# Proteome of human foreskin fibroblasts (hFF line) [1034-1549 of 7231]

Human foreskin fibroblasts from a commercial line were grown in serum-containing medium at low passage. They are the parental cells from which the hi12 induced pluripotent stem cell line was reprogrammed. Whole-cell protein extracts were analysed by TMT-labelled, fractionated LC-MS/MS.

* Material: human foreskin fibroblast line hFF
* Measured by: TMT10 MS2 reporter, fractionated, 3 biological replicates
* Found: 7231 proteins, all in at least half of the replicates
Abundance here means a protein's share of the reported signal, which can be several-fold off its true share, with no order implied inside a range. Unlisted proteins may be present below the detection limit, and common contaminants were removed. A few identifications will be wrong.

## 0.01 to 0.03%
ATP-binding cassette sub-family D member 3 (ABCD3); ATP-binding cassette sub-family F member 3 (ABCF3); Medium-chain specific acyl-CoA dehydrogenase, mitochondrial (ACADM); Arf-GAP with coiled-coil, ANK repeat and PH domain-containing protein 2 (ACAP2); Golgi resident protein GCP60 (ACBD3); Cytosolic acyl coenzyme A thioester hydrolase (ACOT7); Actin-like protein 6A (ACTL6A); Alpha-centractin (ACTR1A); Disintegrin and metalloproteinase domain-containing protein 10 (ADAM10); Adenylosuccinate lyase (ADSL); Adenylosuccinate synthetase isozyme 2 (ADSS2); Protein argonaute-2 (AGO2); Alkyldihydroxyacetonephosphate synthase, peroxisomal (AGPS); Protein ELYS (AHCTF1); Aminoacyl tRNA synthase complex-interacting multifunctional protein 2 (AIMP2); Adenylate kinase isoenzyme 1 (AK1); Adenylate kinase 2, mitochondrial (AK2); Adenylate kinase isoenzyme 5 (AK5); Aldo-keto reductase family 1 member A1 (AKR1A1).
RAC-alpha serine/threonine-protein kinase (AKT1); Aly/REF export factor (ALYREF); Ankyrin repeat and LEM domain-containing protein 2 (ANKLE2); Anoctamin-10 (ANO10); Acidic leucine-rich nuclear phosphoprotein 32 family member B (ANP32B); Anthrax toxin receptor 1 (ANTXR1); AP-1 complex subunit gamma-1 (AP1G1); AP-2 complex subunit alpha-2 (AP2A2); Acylamino-acid-releasing enzyme (APEH); Apoptosis inhibitor 5 (API5); Amyloid-beta precursor protein (APP); Arf-GAP with Rho-GAP domain, ANK repeat and PH domain-containing protein 1 (ARAP1); ADP-ribosylation factor 1 (ARF1/ARF3); ADP-ribosylation factor GTPase-activating protein 1 (ARFGAP1); Brefeldin A-inhibited guanine nucleotide-exchange protein 1 (ARFGEF1); Rho GTPase-activating protein 17 (ARHGAP17); Rho GTPase-activating protein 29 (ARHGAP29); ADP-ribosylation factor-like protein 8A (ARL8A); LisH domain-containing protein ARMC9 (ARMC9).
Actin-related protein 2/3 complex subunit 3 (ARPC3); Actin-related protein 2/3 complex subunit 4 (ARPC4); Arpin (ARPIN); Arf-GAP with SH3 domain, ANK repeat and PH domain-containing protein 1 (ASAP1); Probable bifunctional dTTP/UTP pyrophosphatase/methyltransferase protein (ASMTL); Ubiquitin-like modifier-activating enzyme ATG7 (ATG7); Endoplasmic reticulum transmembrane helix translocase (ATP13A1); ATP synthase F(1) complex subunit gamma, mitochondrial (ATP5F1C); ATP synthase peripheral stalk subunit d, mitochondrial (ATP5PD); V-type proton ATPase subunit d 1 (ATP6V0D1); V-type proton ATPase subunit E 1 (ATP6V1E1/ATP6V1E2); V-type proton ATPase subunit G 1 (ATP6V1G1); Transcriptional regulator ATRX (ATRX); Ataxin-2 (ATXN2); B-cell receptor-associated protein 29 (BCAP29); Breast cancer anti-estrogen resistance protein 1 (BCAR1); Protein bicaudal D homolog 2 (BICD2); Ribosome biogenesis protein BMS1 homolog (BMS1); Vesicle transport protein SEC20 (BNIP1).
Mitotic checkpoint protein BUB3 (BUB3); Calcium/calmodulin-dependent protein kinase type II subunit delta (CAMK2D); Probable cysteine--tRNA ligase, mitochondrial (CARS2); Caspase-4 (CASP4); Carbonyl reductase [NADPH] 3 (CBR3); Coiled-coil and C2 domain-containing protein 1A (CC2D1A); Coiled-coil and C2 domain-containing protein 1B (CC2D1B); Cell division cycle and apoptosis regulator protein 1 (CCAR1); PAT complex subunit CCDC47 (CCDC47); Coiled-coil domain-containing protein 6 (CCDC6); CD151 antigen (CD151); CD59 glycoprotein (CD59); Cell division cycle 5-like protein (CDC5L); Parafibromin (CDC73); Cadherin-11 (CDH11); MICOS complex subunit MIC19 (CHCHD3); Charged multivesicular body protein 2b (CHMP2B); Protein CIP2A (CIP2A); UMP-CMP kinase (CMPK1).
Cytosolic non-specific dipeptidase (CNDP2); Calponin-3 (CNN3); Contactin-associated protein 1 (CNTNAP1); Conserved oligomeric Golgi complex subunit 4 (COG4); Collagen alpha-2(V) chain (COL5A2); Collectin-12 (COLEC12); Catechol O-methyltransferase (COMT); COP9 signalosome complex subunit 3 (COPS3); COP9 signalosome complex subunit 4 (COPS4); Coatomer subunit zeta-2 (COPZ2); Cytochrome c oxidase subunit 4 isoform 1, mitochondrial (COX4I1); Oxygen-dependent coproporphyrinogen-III oxidase, mitochondrial (CPOX); Serine/threonine-protein phosphatase CPPED1 (CPPED1); Adapter molecule crk (CRK); Beta/gamma crystallin domain-containing protein 1 (CRYBG1); Cleavage stimulation factor subunit 3 (CSTF3); CBP80/20-dependent translation initiation factor (CTIF); CTTNBP2 N-terminal-like protein (CTTNBP2NL); Cullin-4A (CUL4A).
CXXC motif containing zinc binding protein (CZIB); Dynactin subunit 2 (DCTN2); Dolichyl-diphosphooligosaccharide--protein glycosyltransferase 48 kDa subunit (DDOST); ATP-dependent RNA helicase DDX18 (DDX18); Probable ATP-dependent RNA helicase DDX27 (DDX27); Spliceosome RNA helicase DDX39B (DDX39B); ATP-dependent RNA helicase DDX3Y (DDX3Y); ATP-dependent RNA helicase DDX42 (DDX42); Probable ATP-dependent RNA helicase DDX6 (DDX6); 2,4-dienoyl-CoA reductase [(3E)-enoyl-CoA-producing], mitochondrial (DECR1); Dehydrogenase/reductase SDR family member 4 (DHRS4); Pre-mRNA-splicing factor ATP-dependent RNA helicase DHX16 (DHX16); Protein diaphanous homolog 2 (DIAPH2); Protein diaphanous homolog 3 (DIAPH3); Death-inducer obliterator 1 (DIDO1); Exosome complex exonuclease RRP44 (DIS3); Disks large homolog 1 (DLG1); Disks large homolog 5 (DLG5); Dihydrolipoyllysine-residue succinyltransferase component of 2-oxoglutarate dehydrogenase complex, mitochondrial (DLST).
DnaJ homolog subfamily A member 1 (DNAJA1); DnaJ homolog subfamily B member 1 (DNAJB1); DnaJ homolog subfamily B member 11 (DNAJB11); DnaJ homolog subfamily B member 12 (DNAJB12); DnaJ homolog subfamily C member 9 (DNAJC9); Dedicator of cytokinesis protein 10 (DOCK10); Dipeptidyl peptidase 2 (DPP7); Thymidylate kinase (DTYMK); Cytoplasmic dynein 1 light intermediate chain 1 (DYNC1LI1); Endothelin-converting enzyme 1 (ECE1); Endothelial differentiation-related factor 1 (EDF1); EF-hand domain-containing protein D2 (EFHD2); EH domain-binding protein 1-like protein 1 (EHBP1L1); Eukaryotic translation initiation factor 1A, X-chromosomal (EIF1AX); Eukaryotic translation initiation factor 2A (EIF2A); Interferon-induced, double-stranded RNA-activated protein kinase (EIF2AK2); Translation initiation factor eIF2B subunit delta (EIF2B4); Eukaryotic translation initiation factor 3 subunit H (EIF3H); Eukaryotic initiation factor 4A-III (EIF4A3).
Eukaryotic translation initiation factor 5A-1 (EIF5A/EIF5AL1); ELAV-like protein 1 (ELAVL1); Elongin-B (ELOB); ER membrane protein complex subunit 1 (EMC1); Echinoderm microtubule-associated protein-like 1 (EML1); Echinoderm microtubule-associated protein-like 3 (EML3); Echinoderm microtubule-associated protein-like 4 (EML4); Band 4.1-like protein 3 (EPB41L3); Epsin-1 (EPN1); Epidermal growth factor receptor substrate 15 (EPS15); Erlin-1 (ERLIN1); Erlin-2 (ERLIN2); ERO1-like protein alpha (ERO1A); Endoplasmic reticulum resident protein 29 (ERP29); Endoplasmic reticulum resident protein 44 (ERP44); S-formylglutathione hydrolase (ESD); Extended synaptotagmin-2 (ESYT2); Electron transfer flavoprotein subunit alpha, mitochondrial (ETFA); Persulfide dioxygenase ETHE1, mitochondrial (ETHE1).
Exocyst complex component 3 (EXOC3); Exocyst complex component 4 (EXOC4); Exocyst complex component 8 (EXOC8); Exosome complex component 10 (EXOSC10); FERM, ARHGEF and pleckstrin domain-containing protein 1 (FARP1); Filamin-binding LIM protein 1 (FBLIM1); FH1/FH2 domain-containing protein 1 (FHOD1); Peptidyl-prolyl cis-trans isomerase FKBP3 (FKBP3); Peptidyl-prolyl cis-trans isomerase FKBP5 (FKBP5); Far upstream element-binding protein 3 (FUBP3); Ras GTPase-activating protein-binding protein 1 (G3BP1); Glutamate--cysteine ligase regulatory subunit (GCLM); Glutaredoxin-3 (GLRX3); Guanine nucleotide-binding protein G(I)/G(S)/G(O) subunit gamma-12 (GNG12); Golgin subfamily A member 1 (GOLGA1); Glypican-1 (GPC1); Phospholipid hydroperoxide glutathione peroxidase GPX4 (GPX4); GRIP1-associated protein 1 (GRIPAP1); Progranulin (GRN).
GrpE protein homolog 1, mitochondrial (GRPEL1); Glutathione reductase, mitochondrial (GSR); Glutathione S-transferase Mu 2 (GSTM2); Glutathione S-transferase Mu 3 (GSTM3); General transcription factor 3C polypeptide 1 (GTF3C1); GDH/6PGL endoplasmic bifunctional protein (H6PD); HEAT repeat-containing protein 1 (HEATR1); Heme-binding protein 1 (HEBP1); HLA class I histocompatibility antigen, A alpha chain (HLA-A); HLA class I histocompatibility antigen, B alpha chain (HLA-B); Signal peptide peptidase (HM13); Heme oxygenase 1 (HMOX1); Heme oxygenase 2 (HMOX2); Heterogeneous nuclear ribonucleoprotein F (HNRNPF); Hydroxysteroid dehydrogenase-like protein 2 (HSDL2); Insulin-degrading enzyme (IDE); Antiviral innate immune response effector IFIT1 (IFIT1); Insulin-like growth factor 2 mRNA-binding protein 3 (IGF2BP3); Insulin-like growth factor-binding protein 7 (IGFBP7).
Protein Red (IK); Integrin-linked kinase-associated serine/threonine phosphatase 2C (ILKAP); Importin-9 (IPO9); Ras GTPase-activating-like protein IQGAP3 (IQGAP3); Integrin alpha-5 (ITGA5); Integrin beta-5 (ITGB5); Tyrosine-protein kinase JAK1 (JAK1); BTB/POZ domain-containing adapter for CUL3-mediated RhoA degradation protein 3 (KCTD10); Kinesin-like protein KIF13A (KIF13A); Kinesin-like protein KIF15 (KIF15); Chromosome-associated kinesin KIF4A (KIF4A); KIF-binding protein (KIFBP); Importin subunit alpha-7 (KPNA6); Serine beta-lactamase-like protein LACTB, mitochondrial (LACTB); Lysosome-associated membrane glycoprotein 1 (LAMP1); Vesicular integral-membrane protein VIP36 (LMAN2); Leucine-rich repeat-containing protein 40 (LRRC40); Leucine-rich repeat-containing protein 47 (LRRC47); Lanosterol synthase (LSS).
Latent-transforming growth factor beta-binding protein 1 (LTBP1); Latent-transforming growth factor beta-binding protein 2 (LTBP2); E3 ubiquitin-protein ligase listerin (LTN1); Core histone macro-H2A.1 (MACROH2A1); Melanoma-associated antigen D2 (MAGED2); Alpha-mannosidase 2 (MAN2A1); Mesencephalic astrocyte-derived neurotrophic factor (MANF); Dual specificity mitogen-activated protein kinase kinase 3 (MAP2K3); non-specific serine/threonine protein kinase (MAP4K4); Microtubule-associated protein RP/EB family member 1 (MAPRE1); S-adenosylmethionine synthase isoform type-2 (MAT2A); Muscleblind-like protein 1 (MBNL1); DNA replication licensing factor MCM2 (MCM2); DNA replication licensing factor MCM5 (MCM5); MTOR-associated protein MEAK7 (MEAK7); MICAL-like protein 1 (MICALL1); Migration and invasion enhancer 1 (MIEN1); Malectin (MLEC); 72 kDa type IV collagenase (MMP2).
Methylmalonyl-CoA mutase, mitochondrial (MMUT); Mannosyl-oligosaccharide glucosidase (MOGS); Protein MON2 homolog (MON2); Helicase MOV-10 (MOV10); Double-strand break repair protein MRE11 (MRE11); Small ribosomal subunit protein uS15m (MRPS15); Small ribosomal subunit protein uS5m (MRPS5); DNA mismatch repair protein Msh2 (MSH2); DNA mismatch repair protein Msh6 (MSH6); E3 ubiquitin-protein ligase MYCBP2 (MYCBP2); Unconventional myosin-Ie (MYO1E); N-alpha-acetyltransferase 10 (NAA10); N-acetyl-D-glucosamine kinase (NAGK); N-acetylneuraminate-9-phosphate synthase (NANS); Nucleosome assembly protein 1-like 4 (NAP1L4); Condensin complex subunit 2 (NCAPH); Nuclear receptor coactivator 4 (NCOA4); Nicastrin (NCSTN); NADH dehydrogenase [ubiquinone] 1 alpha subcomplex subunit 9, mitochondrial (NDUFA9).
Ubiquitin-like protein NEDD8 (NEDD8); Neurofascin (NFASC); Na(+)/H(+) exchange regulatory cofactor NHE-RF2 (NHERF2); Nipped-B-like protein (NIPBL); Neurolysin, mitochondrial (NLN); Glycylpeptide N-tetradecanoyltransferase 1 (NMT1); Nucleolar complex protein 2 homolog (NOC2L); Nucleolar protein 14 (NOP14); Nucleolar protein 56 (NOP56); NPC intracellular cholesterol transporter 1 (NPC1); NPC intracellular cholesterol transporter 2 (NPC2); Nuclear protein localization protein 4 homolog (NPLOC4); Neuroplastin (NPTN); Neuropilin-1 (NRP1); Sterol-4-alpha-carboxylate 3-dehydrogenase, decarboxylating (NSDHL); Nuclear speckle splicing regulatory protein 1 (NSRP1); RNA cytosine C(5)-methyltransferase NSUN2 (NSUN2); Cytosolic purine 5'-nucleotidase (NT5C2); FMR1-interacting protein NUFIP2 (NUFIP2).
Nuclear pore complex protein Nup214 (NUP214); Nucleoredoxin (NXN); Oxysterol-binding protein-related protein 3 (OSBPL3); Polyadenylate-binding protein 4 (PABPC4); Bifunctional phosphoribosylaminoimidazole carboxylase/phosphoribosylaminoimidazole succinocarboxamide synthetase (PAICS); Bifunctional 3'-phosphoadenosine 5'-phosphosulfate synthase 1 (PAPSS1); Partitioning defective 3 homolog (PARD3); Protein mono-ADP-ribosyltransferase PARP14 (PARP14); Protein mono-ADP-ribosyltransferase PARP4 (PARP4); Protein PBDC1 (PBDC1); Pre-B-cell leukemia transcription factor-interacting protein 1 (PBXIP1); Protocadherin gamma-C3 (PCDHGC3); Proliferating cell nuclear antigen (PCNA); Procollagen C-endopeptidase enhancer 1 (PCOLCE); Prenylcysteine oxidase 1 (PCYOX1); Choline-phosphate cytidylyltransferase A (PCYT1A); Ethanolamine-phosphate cytidylyltransferase (PCYT2); 28 kDa heat- and acid-stable phosphoprotein (PDAP1); Myomegalin (PDE4DIP).
cGMP-specific 3',5'-cyclic phosphodiesterase (PDE5A); PDZ and LIM domain protein 1 (PDLIM1); PDZ and LIM domain protein 4 (PDLIM4); Sister chromatid cohesion protein PDS5 homolog B (PDS5B); Astrocytic phosphoprotein PEA-15 (PEA15); Phosphatidylethanolamine-binding protein 1 (PEBP1); Xaa-Pro dipeptidase (PEPD); Pescadillo homolog (PES1); ATP-dependent 6-phosphofructokinase, muscle type (PFKM); 6-phosphogluconate dehydrogenase, decarboxylating (PGD); Pleckstrin homology-like domain family B member 2 (PHLDB2); Phosphatidylinositol 4-kinase type 2-alpha (PI4K2A); Phosphatidylinositol 4-kinase alpha (PI4KA); Phospholipase A-2-activating protein (PLAA); Putative phospholipase B-like 2 (PLBD2); 1-phosphatidylinositol 4,5-bisphosphate phosphodiesterase beta-3 (PLCB3); 1-phosphatidylinositol 4,5-bisphosphate phosphodiesterase gamma-1 (PLCG1); Pleckstrin homology domain-containing family A member 5 (PLEKHA5); GDP-fucose protein O-fucosyltransferase 2 (POFUT2).
DNA-directed RNA polymerase II subunit RPB2 (POLR2B); Inorganic pyrophosphatase (PPA1); Peptidyl-prolyl cis-trans isomerase-like 4 (PPIL4); Protein phosphatase 1G (PPM1G); Protein phosphatase 1 regulatory subunit 7 (PPP1R7); Neurabin-2 (PPP1R9B); Serine/threonine-protein phosphatase 2A catalytic subunit alpha isoform (PPP2CA); Serine/threonine-protein phosphatase 2A 55 kDa regulatory subunit B alpha isoform (PPP2R2A); Serine/threonine-protein phosphatase 5 (PPP5C); Serine/threonine-protein phosphatase 6 regulatory subunit 3 (PPP6R3); Thioredoxin-dependent peroxide reductase, mitochondrial (PRDX3); Prolyl endopeptidase (PREP); 5'-AMP-activated protein kinase catalytic subunit alpha-1 (PRKAA1); cAMP-dependent protein kinase catalytic subunit beta (PRKACB); U4/U6 small nuclear ribonucleoprotein Prp3 (PRPF3); U4/U6 small nuclear ribonucleoprotein Prp4 (PRPF4); Ribose-phosphate pyrophosphokinase 1 (PRPS1); Protein PRRC2A (PRRC2A); Protein PRRC2B (PRRC2B).
PC4 and SFRS1-interacting protein (PSIP1); Proteasome subunit alpha type-3 (PSMA3); Proteasome subunit alpha type-7 (PSMA7); Proteasome subunit beta type-7 (PSMB7); 26S proteasome non-ATPase regulatory subunit 14 (PSMD14); 26S proteasome non-ATPase regulatory subunit 7 (PSMD7); 26S proteasome non-ATPase regulatory subunit 9 (PSMD9); Polypyrimidine tract-binding protein 1 (PTBP1); Prostaglandin E synthase 3 (PTGES3); Prostaglandin reductase 1 (PTGR1); Prothymosin alpha (PTMA); Tyrosine-protein phosphatase non-receptor type 13 (PTPN13); Poly(U)-binding-splicing factor PUF60 (PUF60); Pumilio homolog 1 (PUM1); Pumilio homolog 3 (PUM3); Ras-related protein Rab-13 (RAB13); Ras-related protein Rab-18 (RAB18); Ras-related protein Rab-35 (RAB35); Ras-related protein Rab-5C (RAB5C).
Rab5 GDP/GTP exchange factor (RABGEF1); Geranylgeranyl transferase type-2 subunit alpha (RABGGTA); RNA-binding protein Raly (RALY); GTP-binding nuclear protein Ran (RAN); Ras GTPase-activating protein 3 (RASA3); E3 ubiquitin-protein ligase RBBP6 (RBBP6); RNA-binding protein 10 (RBM10); RNA-binding protein 14 (RBM14); Pre-mRNA-splicing factor RBM22 (RBM22); RNA-binding protein 28 (RBM28); Receptor expression-enhancing protein 5 (REEP5); Ras and Rab interactor 1 (RIN1); E3 ubiquitin-protein ligase BRE1A (RNF20); mRNA cap guanine-N(7) methyltransferase (RNMT); RNA-binding protein RO60 (RO60); Replication protein A 70 kDa DNA-binding subunit (RPA1); RNA polymerase II-associated protein 3 (RPAP3); Large ribosomal subunit protein uL16 (RPL10); Large ribosomal subunit protein uL1 (RPL10A).
Large ribosomal subunit protein uL5 (RPL11); Large ribosomal subunit protein uL11 (RPL12); Large ribosomal subunit protein uL13 (RPL13A); Large ribosomal subunit protein eL15 (RPL15); Large ribosomal subunit protein uL22 (RPL17); Large ribosomal subunit protein eL18 (RPL18); Large ribosomal subunit protein eL20 (RPL18A); Large ribosomal subunit protein uL14 (RPL23); Large ribosomal subunit protein uL24 (RPL26); Large ribosomal subunit protein eL30 (RPL30); Large ribosomal subunit protein eL31 (RPL31); Large ribosomal subunit protein eL33 (RPL35A); Large ribosomal subunit protein eL42 (RPL36A); Large ribosomal subunit protein eL6 (RPL6); Large ribosomal subunit protein uL30 (RPL7); Large ribosomal subunit protein uL10 (RPLP0/RPLP0P6); Large ribosomal subunit protein P2 (RPLP2); Small ribosomal subunit protein uS17 (RPS11); Small ribosomal subunit protein eS12 (RPS12).
Small ribosomal subunit protein uS15 (RPS13); Small ribosomal subunit protein uS8 (RPS15A); Small ribosomal subunit protein uS13 (RPS18); Small ribosomal subunit protein eS28 (RPS28); Small ribosomal subunit protein uS7 (RPS5); Ribosomal protein S6 kinase alpha-3 (RPS6KA3); Small ribosomal subunit protein eS7 (RPS7); Small ribosomal subunit protein eS8 (RPS8); Small ribosomal subunit protein uS2 (RPSA); Ribosome biogenesis regulatory protein homolog (RRS1); Remodeling and spacing factor 1 (RSF1); RNA polymerase-associated protein RTF1 homolog (RTF1); Reticulon-4 (RTN4); RuvB-like 1 (RUVBL1); SUMO-activating enzyme subunit 1 (SAE1); U4/U6.U5 tri-snRNP-associated protein 1 (SART1); SAM and SH3 domain-containing protein 1 (SASH1); N-terminal kinase-like protein (SCYL1); Succinate dehydrogenase [ubiquinone] iron-sulfur subunit, mitochondrial (SDHB).
Protein transport protein Sec61 subunit alpha isoform 1 (SEC61A1); Actin-histidine N-methyltransferase (SETD3); Splicing factor 3A subunit 3 (SF3A3); Small glutamine-rich tetratricopeptide repeat-containing protein alpha (SGTA); SH2 domain-containing protein 4A (SH2D4A); Adapter SH3BGRL (SH3BGRL); SH3 domain-containing kinase-binding protein 1 (SH3KBP1); SH3 and PX domain-containing protein 2B (SH3PXD2B); Signal-induced proliferation-associated 1-like protein 1 (SIPA1L1); Tyrosine-protein phosphatase non-receptor type substrate 1 (SIRPA); S-phase kinase-associated protein 1 (SKP1); Monocarboxylate transporter 4 (SLC16A3); Neutral amino acid transporter B(0) (SLC1A5); Amino acid transporter heavy chain SLC3A2 (SLC3A2); Schlafen family member 5 (SLFN5); Sarcolemmal membrane-associated protein (SLMAP); SWI/SNF-related matrix-associated actin-dependent regulator of chromatin subfamily A member 1 (SMARCA1); SWI/SNF-related matrix-associated actin-dependent regulator of chromatin subfamily A member 4 (SMARCA4); Structural maintenance of chromosomes flexible hinge domain-containing protein 1 (SMCHD1).
Spermine synthase (SMS); Synaptosomal-associated protein 23 (SNAP23); Synaptosomal-associated protein 29 (SNAP29); U1 small nuclear ribonucleoprotein 70 kDa (SNRNP70); Small nuclear ribonucleoprotein Sm D2 (SNRPD2); Beta-2-syntrophin (SNTB2); SNW domain-containing protein 1 (SNW1); Nuclear autoantigen Sp-100 (SP100); Spartin (SPART); Serine palmitoyltransferase 1 (SPTLC1); Serine palmitoyltransferase 2 (SPTLC2); SLIT-ROBO Rho GTPase-activating protein 2 (SRGAP2/SRGAP2B); Signal recognition particle receptor subunit beta (SRPRB); Serine/arginine-rich splicing factor 3 (SRSF3); Serine/arginine-rich splicing factor 6 (SRSF6); FACT complex subunit SSRP1 (SSRP1); Signal transducing adapter molecule 2 (STAM2); Signal transducer and activator of transcription 2 (STAT2); Signal transducer and activator of transcription 3 (STAT3).
Starch-binding domain-containing protein 1 (STBD1); Serine/threonine-protein kinase 24 (STK24); Stomatin-like protein 2, mitochondrial (STOML2); Dolichyl-diphosphooligosaccharide--protein glycosyltransferase subunit STT3B (STT3B); E3 ubiquitin-protein ligase CHIP (STUB1); Syntaxin-12 (STX12); Syntaxin-4 (STX4); Syntaxin-5 (STX5); Syntaxin-7 (STX7); Syntaxin-binding protein 3 (STXBP3); SUN domain-containing protein 1 (SUN1); Symplekin (SYMPK); Syncoilin (SYNC); Synemin (SYNM); TBC1 domain family member 15 (TBC1D15); TBC1 domain family member 2A (TBC1D2); Tubulin-folding cofactor B (TBCB); Tubulin-specific chaperone D (TBCD); Tubulin-specific chaperone E (TBCE).
Transcription elongation factor A protein 1 (TCEA1); Transcription elongation factor A protein-like 3 (TCEAL3/TCEAL6); Thrombospondin-2 (THBS2); Nucleolysin TIAR (TIAL1); Transmembrane 9 superfamily member 3 (TM9SF3); Transmembrane emp24 domain-containing protein 2 (TMED2); Voltage-gated monoatomic cation channel TMEM109 (TMEM109); Transmembrane protein 119 (TMEM119); Transmembrane protein 214 (TMEM214); Lamina-associated polypeptide 2, isoform alpha (TMPO); Trinucleotide repeat-containing gene 6B protein (TNRC6B); TOM1-like protein 2 (TOM1L2); Mitochondrial import receptor subunit TOM34 (TOMM34); Torsin-1A-interacting protein 2 (TOR1AIP2); Translationally-controlled tumor protein (TPT1); Transformer-2 protein homolog beta (TRA2B); Heat shock protein 75 kDa, mitochondrial (TRAP1); Pachytene checkpoint protein 2 homolog (TRIP13); Activating signal cointegrator 1 (TRIP4).
Tumor susceptibility gene 101 protein (TSG101); Translin (TSN); Translin-associated protein X (TSNAX); Translocator protein (TSPO); Pre-rRNA-processing protein TSR1 homolog (TSR1); Tetratricopeptide repeat protein 1 (TTC1); Tetratricopeptide repeat protein 27 (TTC27); Thioredoxin-like protein 1 (TXNL1); U2 snRNP-associated SURP motif-containing protein (U2SURP); Ubiquitin-conjugating enzyme E2 L3 (UBE2L3/UBE2L5); Ubiquitin-conjugating enzyme E2 variant 1 (UBE2V1); Ubiquitin conjugation factor E4 B (UBE4B); E3 ubiquitin-protein ligase UBR5 (UBR5); Ubiquitin carboxyl-terminal hydrolase isozyme L1 (UCHL1); Cytochrome b-c1 complex subunit 2, mitochondrial (UQCRC2); Ubiquitin carboxyl-terminal hydrolase 24 (USP24); Ubiquitin carboxyl-terminal hydrolase 47 (USP47); Small subunit processome component 20 homolog (UTP20); Vesicle-associated membrane protein-associated protein B/C (VAPB).
Vasorin (VASN); Versican core protein (VCAN); Non-selective voltage-gated ion channel VDAC2 (VDAC2); Vacuolar protein sorting-associated protein 11 homolog (VPS11); Vacuolar protein sorting-associated protein 26A (VPS26A); Vacuolar protein sorting-associated protein 29 (VPS29); Vacuolar protein sorting-associated protein 4A (VPS4A); Vacuolar protein sorting-associated protein 4B (VPS4B); Actin-binding protein WASF2 (WASF2); WD repeat-containing protein 11 (WDR11); Wolframin (WFS1); Xaa-Pro aminopeptidase 1 (XPNPEP1); Exportin-5 (XPO5); Exportin-7 (XPO7); Exportin-T (XPOT); ATP-dependent zinc metalloprotease YME1L1 (YME1L1); 14-3-3 protein beta/alpha (YWHAB); Zinc finger CCCH domain-containing protein 13 (ZC3H13); Zinc finger CCCH domain-containing protein 15 (ZC3H15).
Zinc finger CCCH domain-containing protein 7A (ZC3H7A); CAAX prenyl protease 1 homolog (ZMPSTE24); Zinc finger protein 185 (ZNF185).